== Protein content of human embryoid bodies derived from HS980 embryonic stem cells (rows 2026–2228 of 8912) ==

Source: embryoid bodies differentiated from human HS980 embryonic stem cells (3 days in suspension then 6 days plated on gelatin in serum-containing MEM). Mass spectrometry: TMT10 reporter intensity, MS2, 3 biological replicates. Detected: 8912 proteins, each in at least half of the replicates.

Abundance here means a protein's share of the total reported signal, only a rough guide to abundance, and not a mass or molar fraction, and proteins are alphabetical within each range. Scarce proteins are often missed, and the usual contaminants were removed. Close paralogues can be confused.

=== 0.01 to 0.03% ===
gene_name,description
AACS,Acetoacetyl-CoA synthetase
AAK1,AP2-associated protein kinase 1
ABCG2,Broad substrate specificity ATP-binding cassette transporter ABCG2
ACADSB,"Short/branched chain specific acyl-CoA dehydrogenase, mitochondrial"
ACBD3,Golgi resident protein GCP60
ADA,Adenosine deaminase
ADD1,Alpha-adducin
AGFG1,Arf-GAP domain and FG repeat-containing protein 1
AKAP8L,A-kinase anchor protein 8-like
ALDOC,Fructose-bisphosphate aldolase C
ANAPC1,Anaphase-promoting complex subunit 1
ANKLE2,Ankyrin repeat and LEM domain-containing protein 2
AP3M1,AP-3 complex subunit mu-1
ARFGAP2,ADP-ribosylation factor GTPase-activating protein 2
ARHGAP10,Rho GTPase-activating protein 10
ARHGDIB,Rho GDP-dissociation inhibitor 2
ARHGEF18,Rho guanine nucleotide exchange factor 18
ARMCX4,Armadillo repeat-containing X-linked protein 4
ARPC3,Actin-related protein 2/3 complex subunit 3
ARRB1,Beta-arrestin-1
ATP5PD,"ATP synthase peripheral stalk subunit d, mitochondrial"
BPNT1,"3'(2'),5'-bisphosphate nucleotidase 1"
BRIX1,Ribosome biogenesis protein BRX1 homolog
CASP3,Caspase-3
CCDC50,Coiled-coil domain-containing protein 50
CCN1,CCN family member 1
CDC16,Cell division cycle protein 16 homolog
CENPE,Centromere-associated protein E
CHTOP,Chromatin target of PRMT1 protein
CIP2A,Protein CIP2A
CIRBP,Cold-inducible RNA-binding protein
COG4,Conserved oligomeric Golgi complex subunit 4
COPE,Coatomer subunit epsilon
COX5A,"Cytochrome c oxidase subunit 5A, mitochondrial"
CRTAP,Cartilage-associated protein
CSTF2,Cleavage stimulation factor subunit 2
CTBP2,C-terminal-binding protein 2
CTSL,Procathepsin L
CZIB,CXXC motif containing zinc binding protein
DARS2,"Aspartate--tRNA ligase, mitochondrial"
DERA,Deoxyribose-phosphate aldolase
DHRS7,Dehydrogenase/reductase SDR family member 7
DHTKD1,2-oxoadipate dehydrogenase complex component E1
DICER1,Endoribonuclease Dicer
DLG1,Disks large homolog 1
DPP9,Dipeptidyl peptidase 9
DRG2,Developmentally-regulated GTP-binding protein 2
EHD2,EH domain-containing protein 2
EIF2B4,
EIF3K,Eukaryotic translation initiation factor 3 subunit K
ELP2,Elongator complex protein 2
EML1,Echinoderm microtubule-associated protein-like 1
ENSA,Alpha-endosulfine
EPHX1,Epoxide hydrolase 1
EXOC1,Exocyst complex component 1
EXOC3,Exocyst complex component 3
FAF1,FAS-associated factor 1
FAM98A,Protein FAM98A
FAT1,Protocadherin Fat 1
FKBP15,FK506-binding protein 15
FNDC3A,Fibronectin type-III domain-containing protein 3A
GAR1,H/ACA ribonucleoprotein complex subunit 1
GCLM,Glutamate--cysteine ligase regulatory subunit
GLS,"Glutaminase kidney isoform, mitochondrial"
HADH,"Hydroxyacyl-coenzyme A dehydrogenase, mitochondrial"
HERC1,Probable E3 ubiquitin-protein ligase HERC1
HERC2,E3 ubiquitin-protein ligase HERC2
HEXA,Beta-hexosaminidase subunit alpha
HM13,Signal peptide peptidase
HMGN4,High mobility group nucleosome-binding domain-containing protein 4
HPGD,15-hydroxyprostaglandin dehydrogenase [NAD(+)]
HSPA14,Heat shock 70 kDa protein 14
HSPE1,"10 kDa heat shock protein, mitochondrial"
IDH3A,"Isocitrate dehydrogenase [NAD] subunit alpha, mitochondrial"
IFRD1,Interferon-related developmental regulator 1
IPO4,Importin-4
ISG15,Ubiquitin-like protein ISG15
ITGA2,Integrin alpha-2
KIF13B,Kinesin-like protein KIF13B
KIF14,Kinesin-like protein KIF14
KIF15,Kinesin-like protein KIF15
KIF5C,Kinesin heavy chain isoform 5C
LARP4,La-related protein 4
LARP4B,La-related protein 4B
LCMT1,Leucine carboxyl methyltransferase 1
LGMN,Legumain
LRSAM1,E3 ubiquitin-protein ligase LRSAM1
LYN,Tyrosine-protein kinase Lyn
MAGI1,"Membrane-associated guanylate kinase, WW and PDZ domain-containing protein 1"
MAP2K3,Dual specificity mitogen-activated protein kinase kinase 3
MAP2K4,Dual specificity mitogen-activated protein kinase kinase 4
MAT2B,Methionine adenosyltransferase 2 subunit beta
MIA2,Melanoma inhibitory activity protein 2
MMS19,MMS19 nucleotide excision repair protein homolog
MOGS,Mannosyl-oligosaccharide glucosidase
MORC2,ATPase MORC2
MRPL11,Large ribosomal subunit protein uL11m
MRPL19,Large ribosomal subunit protein bL19m
MRPL37,Large ribosomal subunit protein mL37
MVD,Diphosphomevalonate decarboxylase
NAXE,NAD(P)H-hydrate epimerase
NCAPH,Condensin complex subunit 2
NCDN,Neurochondrin
NCLN,BOS complex subunit NCLN
NCOA5,Nuclear receptor coactivator 5
NDUFA10,"NADH dehydrogenase [ubiquinone] 1 alpha subcomplex subunit 10, mitochondrial"
NDUFA4,Cytochrome c oxidase subunit NDUFA4
NEDD8,Ubiquitin-like protein NEDD8
NHLRC2,NHL repeat-containing protein 2
NMD3,60S ribosomal export protein NMD3
NT5DC2,5'-nucleotidase domain-containing protein 2
NTPCR,Cancer-related nucleoside-triphosphatase
PAK4,Serine/threonine-protein kinase PAK 4
PCCA,"Propionyl-CoA carboxylase alpha chain, mitochondrial"
PDCD5,Programmed cell death protein 5
PDIA5,Protein disulfide-isomerase A5
PDK3,"[Pyruvate dehydrogenase (acetyl-transferring)] kinase isozyme 3, mitochondrial"
PHLDB2,Pleckstrin homology-like domain family B member 2
PIP4K2A,Phosphatidylinositol 5-phosphate 4-kinase type-2 alpha
PIP4K2B,Phosphatidylinositol 5-phosphate 4-kinase type-2 beta
PIP4K2C,Phosphatidylinositol 5-phosphate 4-kinase type-2 gamma
PLOD1,"Procollagen-lysine,2-oxoglutarate 5-dioxygenase 1"
PLS1,Plastin-1
PMPCB,Mitochondrial-processing peptidase subunit beta
POGZ,Pogo transposable element with ZNF domain
POLE,DNA polymerase epsilon catalytic subunit A
POP1,Ribonucleases P/MRP protein subunit POP1
PPCS,Phosphopantothenate--cysteine ligase
PPIG,Peptidyl-prolyl cis-trans isomerase G
PPIP5K2,Inositol hexakisphosphate and diphosphoinositol-pentakisphosphate kinase 2
PRKACA,cAMP-dependent protein kinase catalytic subunit alpha
PRKCD,Protein kinase C delta type
PSMD7,26S proteasome non-ATPase regulatory subunit 7
PSME2,Proteasome activator complex subunit 2
PSME4,Proteasome activator complex subunit 4
PTN,Pleiotrophin
PTS,6-pyruvoyl tetrahydrobiopterin synthase
RAB31,Ras-related protein Rab-31
RAB8A,Ras-related protein Rab-8A
RABGGTA,Geranylgeranyl transferase type-2 subunit alpha
RAP2C,Ras-related protein Rap-2c
RAVER1,Ribonucleoprotein PTB-binding 1
RBBP5,Retinoblastoma-binding protein 5
RDH11,Retinol dehydrogenase 11
REXO2,"Oligoribonuclease, mitochondrial"
RHOG,Rho-related GTP-binding protein RhoG
RNF114,E3 ubiquitin-protein ligase RNF114
RPL36AL,Ribosomal protein eL42-like
RPP38,Ribonuclease P protein subunit p38
RPS17,Small ribosomal subunit protein eS17
RRAS2,Ras-related protein R-Ras2
RRM2,Ribonucleoside-diphosphate reductase subunit M2
SARS2,"Serine--tRNA ligase, mitochondrial"
SEMA7A,Semaphorin-7A
SERPINE1,Plasminogen activator inhibitor 1
SFXN1,Sideroflexin-1
SKP1,S-phase kinase-associated protein 1
SLC12A2,Solute carrier family 12 member 2
SLC12A4,Solute carrier family 12 member 4
SLC38A1,Sodium-coupled neutral amino acid symporter 1
SMAD4,Mothers against decapentaplegic homolog 4
SNRPB2,U2 small nuclear ribonucleoprotein B''
SNX3,Sorting nexin-3
SPEN,Msx2-interacting protein
SREK1,Splicing regulatory glutamine/lysine-rich protein 1
SRPRB,Signal recognition particle receptor subunit beta
SRSF9,Serine/arginine-rich splicing factor 9
STAU2,Double-stranded RNA-binding protein Staufen homolog 2
STRN3,Striatin-3
STUB1,E3 ubiquitin-protein ligase CHIP
TACC2,Transforming acidic coiled-coil-containing protein 2
TAX1BP1,Tax1-binding protein 1
TBC1D13,TBC1 domain family member 13
TEAD3,Transcriptional enhancer factor TEF-5
TECR,Very-long-chain enoyl-CoA reductase
TFIP11,Tuftelin-interacting protein 11
TGOLN2,Trans-Golgi network integral membrane protein 2
THOC6,THO complex subunit 6
TOLLIP,Toll-interacting protein
TOMM34,Mitochondrial import receptor subunit TOM34
TOR1AIP1,Torsin-1A-interacting protein 1
TP53I3,Quinone oxidoreductase PIG3
TRAPPC12,Trafficking protein particle complex subunit 12
TRIO,Triple functional domain protein
UBE2K,Ubiquitin-conjugating enzyme E2 K
UBE2M,NEDD8-conjugating enzyme Ubc12
UBE4A,Ubiquitin conjugation factor E4 A
UBR1,E3 ubiquitin-protein ligase UBR1
UBXN4,UBX domain-containing protein 4
UBXN7,UBX domain-containing protein 7
UROD,Uroporphyrinogen decarboxylase
USP11,Ubiquitin carboxyl-terminal hydrolase 11
USP25,Ubiquitin carboxyl-terminal hydrolase 25
VPS29,Vacuolar protein sorting-associated protein 29
VPS36,Vacuolar protein-sorting-associated protein 36
WDR11,WD repeat-containing protein 11
WDR43,WD repeat-containing protein 43
WDR82,WD repeat-containing protein 82
WWC3,Protein WWC3
XPO4,Exportin-4
XRN1,5'-3' exoribonuclease 1
ZC3H13,Zinc finger CCCH domain-containing protein 13
ZNF217,Zinc finger protein 217